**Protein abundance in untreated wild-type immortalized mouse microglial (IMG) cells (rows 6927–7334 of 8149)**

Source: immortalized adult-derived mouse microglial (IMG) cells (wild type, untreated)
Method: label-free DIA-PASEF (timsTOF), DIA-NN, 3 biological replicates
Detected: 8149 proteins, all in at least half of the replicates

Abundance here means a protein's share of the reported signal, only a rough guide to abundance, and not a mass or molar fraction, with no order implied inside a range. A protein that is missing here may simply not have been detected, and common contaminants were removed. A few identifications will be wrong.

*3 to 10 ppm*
gene name	protein name
A930033H14Rik	RIKEN cDNA A930033H14 gene
Abca6	ATP-binding cassette sub-family A member 6
Abhd1	Protein ABHD1
Abhd14a	Protein ABHD14A
Abhd17c	Alpha/beta hydrolase domain-containing protein 17C
Abhd6	Monoacylglycerol lipase ABHD6
Abl1	Tyrosine-protein kinase ABL1
Actmap	Actin maturation protease
Adgrl2	Adhesion G protein-coupled receptor L2
Aif1	Allograft inflammatory factor 1
Akap3	A-kinase anchor protein 3
Akt3	RAC-gamma serine/threonine-protein kinase
Alpk1	Alpha-protein kinase 1
Als2	Alsin
Amd2/Amd1	S-adenosylmethionine decarboxylase proenzyme 2
Amz2	Archaemetzincin-2
Ankrd54	Ankyrin repeat domain-containing protein 54
Ap1ar	AP1AR
Ap1s2	AP-1 complex subunit sigma-2
Ap5s1	AP-5 complex subunit sigma-1
Apba3	Amyloid-beta A4 precursor protein-binding family A member 3
Arhgap11a	Rho GTPase-activating protein 11A
Arhgap21	Rho GTPase-activating protein 21
Atg14	Beclin 1-associated autophagy-related key regulator
Atp11b	Phospholipid-transporting ATPase IF
Atxn7l3	Ataxin-7-like protein 3
Azi2	5-azacytidine-induced protein 2
B3galt4	Beta-1,3-galactosyltransferase 4
B3gat3	Galactosylgalactosylxylosylprotein 3-beta-glucuronosyltransferase 3
B3gnt3	N-acetyllactosaminide beta-1,3-N-acetylglucosaminyltransferase 3
Bbs7	BBSome complex member BBS7
Bcl2l11	Bcl-2-like protein 11
Bhlhe41	Class E basic helix-loop-helix protein 41
Bloc1s1	Biogenesis of lysosome-related organelles complex 1 subunit 1
Brk1	Protein BRICK1
Btg1	Protein BTG1
C1qc	Complement C1q subcomponent subunit C
Ca12	Carbonic anhydrase 12
Camsap2	Calmodulin-regulated spectrin-associated protein 2
Card11	Caspase recruitment domain-containing protein 11
Ccdc127	Coiled-coil domain-containing protein 127
Ccdc167	Coiled-coil domain-containing protein 167
Ccdc71	Coiled-coil domain-containing protein 71
Ccna2	Cyclin-A2
Ccnc	Cyclin-C
Ccndbp1	Cyclin-D1-binding protein 1
Ccpg1	Cell cycle progression protein 1
Cd151	CD151 antigen
Cd1d1	Antigen-presenting glycoprotein CD1d1
Cd302	CD302 antigen
Cd74	H-2 class II histocompatibility antigen gamma chain
Cdc20	Cell division cycle protein 20 homolog
Cdc37l1	Hsp90 co-chaperone Cdc37-like 1
Cdca3	Cell division cycle-associated protein 3
Cdk20	Cyclin-dependent kinase 20
Cdkn2c	Cyclin-dependent kinase 4 inhibitor C
Cdyl2	Chromodomain Y-like protein 2
Cemip2	Cell surface hyaluronidase
Cenpe	Centromere-associated protein E
Cenpn	Centromere protein N
Cenpu	Centromere protein U
Cep76	Centrosomal protein of 76 kDa
Cfap298	Cilia- and flagella-associated protein 298
Chchd7	Coiled-coil-helix-coiled-coil-helix domain-containing protein 7
Chfr	E3 ubiquitin-protein ligase CHFR
Chsy1	Chondroitin sulfate synthase 1
Clcn4	H(+)/Cl(-) exchange transporter 4
Clec10a	C-type lectin domain family 10 member A
Coq10a	Coenzyme Q10A
Cox10	Protoheme IX farnesyltransferase, mitochondrial
Cox18	Cytochrome c oxidase assembly protein COX18, mitochondrial
Cpeb2	Cytoplasmic polyadenylation element-binding protein 2
Cry2	Cryptochrome-2
Csf1	Macrophage colony-stimulating factor 1
Ctnnd2	Catenin delta-2
Dapp1	Dual adapter for phosphotyrosine and 3-phosphotyrosine and 3-phosphoinositide
Dcaf10	DDB1- and CUL4-associated factor 10
Dclre1c	Protein artemis
Dctd	Deoxycytidylate deaminase
Dcun1d3	DCN1-like protein 3
Ddb2	DNA damage-binding protein 2
Dennd5a	DENN domain-containing protein 5A
Dgat1	Diacylglycerol O-acyltransferase 1
Dhx58	ATP-dependent RNA helicase DHX58
Dmac2l	ATP synthase subunit s, mitochondrial
Dnajb2	DnaJ homolog subfamily B member 2
Dnajc14	DnaJ homolog subfamily C member 14
Dnajc19	Mitochondrial import inner membrane translocase subunit TIM14
Dnmt3b	DNA (cytosine-5)-methyltransferase 3B
Dock9	Dedicator of cytokinesis protein 9
Dot1l	Histone-lysine N-methyltransferase, H3 lysine-79 specific
Dtwd1	tRNA-uridine aminocarboxypropyltransferase 1
Dtwd2	tRNA-uridine aminocarboxypropyltransferase 2
Dusp23	Dual specificity protein phosphatase 23
Dusp4	Dual specificity protein phosphatase 4
Dvl3	Segment polarity protein dishevelled homolog DVL-3
Dync2h1	Cytoplasmic dynein 2 heavy chain 1
Dynlt2b	Dynein light chain Tctex-type protein 2B
Dzip3	E3 ubiquitin-protein ligase DZIP3
E2f3	Transcription factor E2F3
Ece1	Endothelin-converting enzyme 1
Edem1	ER degradation-enhancing alpha-mannosidase-like protein 1
Edrf1	Erythroid differentiation-related factor 1
Eme1	Structure-specific endonuclease subunit EME1
Eps15l1	Epidermal growth factor receptor substrate 15-like 1
Epsti1	Epithelial-stromal interaction protein 1
Etv3	ETS translocation variant 3
Ext1	Exostosin-1
F10	Coagulation factor X
Fads6	Fatty acid desaturase 6
Fam114a1	Protein Noxp20
Fam117b	Protein FAM117B
Fam219a	Protein FAM219A
Far2	Fatty acyl-CoA reductase 2
Fbrs	Probable fibrosin-1
Fbxl6	F-box/LRR-repeat protein 6
Fbxo11	F-box only protein 11
Fcgrt	IgG receptor FcRn large subunit p51
Fchsd1	F-BAR and double SH3 domains protein 1
Fcrl1	Fc receptor-like protein 1
Fem1aa	Protein fem-1 homolog A-A
Fem1c	Protein fem-1 homolog C
Fhip1b	FHF complex subunit HOOK-interacting protein 1B
Fkbp1b	Peptidyl-prolyl cis-trans isomerase FKBP1B
Fmo5	Flavin-containing monooxygenase 5
Frmd4b	FERM domain-containing protein 4B
Frs2	Fibroblast growth factor receptor substrate 2
Fry	Protein furry homolog
Fsd1l	FSD1-like protein
Galnt11	Polypeptide N-acetylgalactosaminyltransferase 11
Galnt4	Polypeptide N-acetylgalactosaminyltransferase 4
Gas2l3	GAS2-like protein 3
Gask1b	Golgi-associated kinase 1B
Gcnt1	Beta-1,3-galactosyl-O-glycosyl-glycoprotein beta-1,6-N-acetylglucosaminyltransferase
Gdpd5	Glycerophosphodiester phosphodiesterase domain-containing protein 5
Glcci1	Glucocorticoid-induced transcript 1 protein
Gm14151	Predicted gene 14147
Gna12	Guanine nucleotide-binding protein subunit alpha-12
Gnb1l	Guanine nucleotide-binding protein subunit beta-like protein 1
Gnrhr	Gonadotropin-releasing hormone receptor
Golga1	Golgin subfamily A member 1
Gpbp1	Vasculin
Gpbp1l1	Vasculin-like protein 1
Gpt	Alanine aminotransferase 1
Grtp1	Growth hormone-regulated TBC protein 1
Gstcd	Glutathione S-transferase C-terminal domain-containing protein
Gtf3c6	General transcription factor 3C polypeptide 6
Gtpbp6	Putative GTP-binding protein 6
Hacd2	Very-long-chain (3R)-3-hydroxyacyl-CoA dehydratase 2
Haghl	Hydroxyacylglutathione hydrolase-like protein
Hipk2	Homeodomain-interacting protein kinase 2
Hps4	BLOC-3 complex member HPS4
Hsd3b7	3 beta-hydroxysteroid dehydrogenase type 7
Hyal2	Hyaluronidase-2
Ice2	Little elongation complex subunit 2
Icmt	Protein-S-isoprenylcysteine O-methyltransferase
Ifi211/Ifi205a	Interferon-activable protein 211
Ift172	Intraflagellar transport protein 172 homolog
Ift25	Intraflagellar transport protein 25 homolog
Ift70b	Intraflagellar transport protein 70B
Igf1	Insulin-like growth factor 1
Il3ra	Interleukin-3 receptor subunit alpha
Ing1	Inhibitor of growth protein 1
Inip	SOSS complex subunit C
Inpp5a	Inositol polyphosphate-5-phosphatase A
Isg15	Ubiquitin-like protein ISG15
Itga6	Integrin alpha-6
Jarid2	Protein Jumonji
Kat14	Cysteine-rich protein 2-binding protein
Kbtbd8	Kelch repeat and BTB domain-containing protein 8
Kcnj2	Inward rectifier potassium channel 2
Kdm2b	Lysine-specific demethylase 2B
Kdm8	Bifunctional peptidase and arginyl-hydroxylase JMJD5
Khnyn	Protein KHNYN
Klhdc10	Kelch domain-containing protein 10
Klhl5	Kelch-like 5
Klhl6	Kelch-like protein 6
Kmt2c	Histone-lysine N-methyltransferase 2C
Kmt2e	Inactive histone-lysine N-methyltransferase 2E
Krit1	Krev interaction trapped protein 1
L3mbtl3	Lethal(3)malignant brain tumor-like protein 3
Lamc1	Laminin subunit gamma-1
Lgals9	Galectin-9
Lin54	Protein lin-54 homolog
Lin9	Protein lin-9 homolog
Lrrcc1	Leucine-rich repeat and coiled-coil domain-containing protein 1
Lsm10	U7 snRNA-associated Sm-like protein LSm10
Lsm11	U7 snRNA-associated Sm-like protein LSm11
Macir	Macrophage immunometabolism regulator
Manea	Glycoprotein endo-alpha-1,2-mannosidase
Map1a	Microtubule-associated protein 1A
Map4k3	Mitogen-activated protein kinase kinase kinase kinase 3
Mbnl3	Muscleblind-like protein 3
Mcoln1	Mucolipin-1
Mcph1	Microcephalin
Mcur1	Mitochondrial calcium uniporter regulator 1
Mdfic	MyoD family inhibitor domain-containing protein
Med29	Mediator of RNA polymerase II transcription subunit 29
Mettl23	Histone-arginine methyltransferase METTL23
Mfsd3	Major facilitator superfamily domain-containing protein 3
Mical2	[F-actin]-monooxygenase MICAL2
Mif4gd	MIF4G domain-containing protein
Mitd1	MIT domain-containing protein 1
Mlx	Max-like protein X
Mmaa	Methylmalonic aciduria type A homolog, mitochondrial
Mon1a	Vacuolar fusion protein MON1 homolog A
Mplkip	M-phase-specific PLK1-interacting protein
Mpnd	MPN domain-containing protein
Mpv17	Mitochondrial inner membrane protein Mpv17
Mtnap1	Mitochondrial nucleoid-associated protein 1
Myh14	Myosin-14
Myl10	Myosin regulatory light chain 10
Nabp1	SOSS complex subunit B2
Ncoa4	Nuclear receptor coactivator 4
Nfic	Nuclear factor 1 C-type
Ngly1	Peptide-N(4)-(N-acetyl-beta-glucosaminyl)asparagine amidase
Nrbf2	Nuclear receptor-binding factor 2
Nsd1	Histone-lysine N-methyltransferase, H3 lysine-36 specific
Nsmce3	Non-structural maintenance of chromosomes element 3 homolog
Nthl1	Endonuclease III-like protein 1
Nudt1	Oxidized purine nucleoside triphosphate hydrolase
Nudt8	Mitochondrial coenzyme A diphosphatase NUDT8
Pbx2	Pre-B-cell leukemia transcription factor 2
Pcgf6	Polycomb group RING finger protein 6
Pde8a	High affinity cAMP-specific and IBMX-insensitive 3',5'-cyclic phosphodiesterase 8A
Pdrg1	p53 and DNA damage-regulated protein 1
Pdss1	All trans-polyprenyl-diphosphate synthase PDSS1
Peli1	E3 ubiquitin-protein ligase pellino homolog 1
Pex26	Peroxisome assembly protein 26
Pex7	Peroxisomal targeting signal 2 receptor
Pgk2	Phosphoglycerate kinase 2
Phlpp1	PH domain leucine-rich repeat-containing protein phosphatase 1
Phospho2	Pyridoxal phosphate phosphatase PHOSPHO2
Pitpnm1	Membrane-associated phosphatidylinositol transfer protein 1
Pja1	E3 ubiquitin-protein ligase Praja-1
Pkdrej	Polycystin family receptor for egg jelly
Pkib	cAMP-dependent protein kinase inhibitor beta
Pknox1	Homeobox protein PKNOX1
Pla2g6	85/88 kDa calcium-independent phospholipase A2
Pld1	Phospholipase D1
Pld5	Inactive phospholipase D5
Plekha3	Pleckstrin homology domain-containing family A member 3
Plekha8	Pleckstrin homology domain-containing family A member 8
Plekhb2	Pleckstrin homology domain-containing family B member 2
Plpp6	Polyisoprenoid diphosphate/phosphate phosphohydrolase PLPP6
Pnpla8	Calcium-independent phospholipase A2-gamma
Poc1b	POC1 centriolar protein homolog B
Polh	DNA polymerase eta
Polr2d	DNA-directed RNA polymerase II subunit RPB4
Pomgnt1	Protein O-linked-mannose beta-1,2-N-acetylglucosaminyltransferase 1
Pot1b	Protection of telomeres protein 1
Ppm1l	Protein phosphatase 1L
Ppp1r14b	Protein phosphatase 1 regulatory subunit 14B
Ppp2r3c	Serine/threonine-protein phosphatase 2A regulatory subunit B'' subunit gamma
Prc1	Protein regulator of cytokinesis 1
Prelid1	PRELI domain-containing protein 1, mitochondrial
Prg4	Proteoglycan 4
Proser1	Proline and serine-rich protein 1
Prpf18	Pre-mRNA-splicing factor 18
Prrg4	Transmembrane gamma-carboxyglutamic acid protein 4
Prxl2c	Peroxiredoxin-like 2C
Pstk	L-seryl-tRNA(Sec) kinase
Pstpip2	Proline-serine-threonine phosphatase-interacting protein 2
Pwwp2b	PWWP domain-containing protein 2B
Pyroxd2	Pyridine nucleotide-disulfide oxidoreductase domain-containing protein 2
Q9CR55	UPF0547 protein C16orf87 homolog
Q9CWB7	Glutaredoxin-like protein C5orf63 homolog
R3hcc1	R3H and coiled-coil domain-containing protein 1
Rab3a	Ras-related protein Rab-3A
Rab3ip	Rab-3A-interacting protein
Rad51c	DNA repair protein RAD51 homolog 3
Rad51d	DNA repair protein RAD51 homolog 4
Rad54l	DNA repair and recombination protein RAD54-like
Rassf1	Ras association domain-containing protein 1
Rbfox2	RNA binding protein fox-1 homolog 2
Rbm43	RNA-binding protein 43
Rest	RE1-silencing transcription factor
Rexo1	RNA exonuclease 1 homolog
Rilpl1	RILP-like protein 1
Rnf168	E3 ubiquitin-protein ligase RNF168
Rrn3	RNA polymerase I-specific transcription initiation factor RRN3
Rspry1	RING finger and SPRY domain-containing protein 1
Rubcn	Run domain Beclin-1-interacting and cysteine-rich domain-containing protein
Rusc1	AP-4 complex accessory subunit RUSC1
Rwdd2a	RWD domain-containing protein 2A
Rxylt1	Ribitol-5-phosphate xylosyltransferase 1
S100pbp	S100P-binding protein
S1pr2	Sphingosine 1-phosphate receptor 2
Sbno2	Protein strawberry notch homolog 2
Scap	Sterol regulatory element-binding protein cleavage-activating protein
Sec61a2	Protein transport protein Sec61 subunit alpha isoform 2
Secisbp2l	Selenocysteine insertion sequence-binding protein 2-like
Senp2	Sentrin-specific protease 2
Sesn1	Sestrin-1
Sft2d3	Vesicle transport protein SFT2C
Sgk3	Serine/threonine-protein kinase Sgk3
Sgo1	Shugoshin 1
Sh3bp5l	SH3 domain-binding protein 5-like
Shpk	Sedoheptulokinase
Siah1a/Siah1b	E3 ubiquitin-protein ligase SIAH1A
Sirt4	NAD-dependent protein lipoamidase sirtuin-4, mitochondrial
Ski	Ski oncogene
Slain2	SLAIN motif-containing protein 2
Slc10a7	Sodium/bile acid cotransporter 7
Slc25a23	Mitochondrial adenyl nucleotide antiporter SLC25A23
Slc25a36	Solute carrier family 25 member 36
Slc25a39	Mitochondrial glutathione transporter SLC25A39
Slc35a2	UDP-galactose translocator
Slc35c2	Solute carrier family 35 member C2
Slc39a3	Zinc transporter ZIP3
Slc7a8	Large neutral amino acids transporter small subunit 2
Slc8b1	Mitochondrial sodium/calcium exchanger protein
Slf2	SMC5-SMC6 complex localization factor protein 2
Smad1	Mothers against decapentaplegic homolog 1
Smug1	Single-strand selective monofunctional uracil DNA glycosylase
Snx11	Sorting nexin-11
Snx19	Sorting nexin-19
Sort1	Sortilin
Spag5	Sperm-associated antigen 5
Spata2	Spermatogenesis-associated protein 2
Spc25	Kinetochore protein Spc25
Spidr	DNA repair-scaffolding protein
Src	Proto-oncogene tyrosine-protein kinase Src
St3gal5	Lactosylceramide alpha-2,3-sialyltransferase
St6gal1	Beta-galactoside alpha-2,6-sialyltransferase 1
St7	Suppressor of tumorigenicity 7 protein
Stra6l	Stimulated by retinoic acid gene 6 protein-like
Suox	Sulfite oxidase, mitochondrial
Szrd1	SUZ RNA-binding domain-containing
Tab3	TGF-beta-activated kinase 1 and MAP3K7-binding protein 3
Taf1a	TATA box-binding protein-associated factor RNA polymerase I subunit A
Taf1b	TATA box-binding protein-associated factor RNA polymerase I subunit B
Tanc2	Protein TANC2
Tbc1d32	Protein broad-minded
Tbxas1	Thromboxane-A synthase
TCAIM	T-cell activation inhibitor, mitochondrial
Tcf20	Transcription factor 20
Tecpr2	Tectonin beta-propeller repeat-containing 2
Tet2	Methylcytosine dioxygenase TET2
Tet3	Methylcytosine dioxygenase TET3
Thap4	Peroxynitrite isomerase THAP4
Tm6sf1	Transmembrane 6 superfamily member 1
Tmcc1	Transmembrane and coiled-coil domains protein 1
Tmem129	E3 ubiquitin-protein ligase TM129
Tmem161b	Transmembrane protein 161B
Tmem176a	Transmembrane protein 176A
Tmem183	Transmembrane protein 183
Tmem268	Transmembrane protein 268
Tmem35b	Transmembrane protein 35B
Tmem63b	Mechanosensitive cation channel TMEM63B
Tmub2	Transmembrane and ubiquitin-like domain-containing protein 2
Tprn	Taperin
Tpst1	Protein-tyrosine sulfotransferase 1
Trafd1	TRAF-type zinc finger domain-containing protein 1
Trdmt1	tRNA (cytosine(38)-C(5))-methyltransferase
Trerf1	Transcriptional-regulating factor 1
Trim11	E3 ubiquitin-protein ligase TRIM11
Trim12c	Tripartite motif-containing 12C
Trim21	E3 ubiquitin-protein ligase TRIM21
Trim44	Tripartite motif-containing protein 44
Trim59	Tripartite motif-containing protein 59
Tsc22d2	TSC22 domain family protein 2
Tsku	Tsukushi
Tspan4	Tetraspanin-4
Ttc14	Tetratricopeptide repeat protein 14
Ttc39b	Tetratricopeptide repeat protein 39B
Ttll4	Tubulin monoglutamylase TTLL4
Tubgcp6	Gamma-tubulin complex component 6
Tusc1	Tumor suppressor candidate gene 1 protein homolog
Uaca	Uveal autoantigen with coiled-coil domains and ankyrin repeats
Ulk1	Serine/threonine-protein kinase ULK1
Ulk3	Serine/threonine-protein kinase ULK3
Ung	Uracil-DNA glycosylase
Uqcc5	Ubiquinol-cytochrome c reductase complex assembly factor 5
Usp20	Ubiquitin carboxyl-terminal hydrolase 20
Usp22	Ubiquitin carboxyl-terminal hydrolase 22
Vhl	von Hippel-Lindau disease tumor suppressor
Vps13b	Intermembrane lipid transfer protein VPS13B
Vps37a	Vacuolar protein sorting-associated protein 37A
Wdr53	WD repeat-containing protein 53
Xylt1	Xylosyltransferase 1
Xylt2	Xylosyltransferase 2
Zbtb14	Zinc finger and BTB domain-containing protein 14
Zbtb40	Zinc finger and BTB domain-containing 40
Zbtb7b	Zinc finger and BTB domain-containing protein 7B
Zbtb9	Zinc finger and BTB domain-containing protein 9
Zc3h10	Zinc finger CCCH domain-containing protein 10
Zc3h12c	Probable ribonuclease ZC3H12C
Zer1	Protein zer-1 homolog
Zfand2a	AN1-type zinc finger protein 2A
Zfand3	AN1-type zinc finger protein 3
Zfp217	Zinc finger protein 217
Zfp362	Zinc finger protein 362
Zfp512b	Zinc finger protein 512B
Zfp715	Zinc finger protein 715
Zfp82	Zinc finger protein 82
Zfp958	Zinc finger protein 958
Zmat5	Zinc finger matrin-type protein 5
Zmym3	Zinc finger MYM-type protein 3
Znf146	Zinc finger protein OZF
Znf219	Zinc finger protein 219
Znf431	Zinc finger protein 431
Znf513	Zinc finger protein 513
Znf516	Zinc finger protein 516
Znf629	Zinc finger protein 629
Znf652	Zinc finger protein 652
Znf740	Zinc finger protein 740
Zwint	Outer kinetochore KNL1 complex subunit ZWINT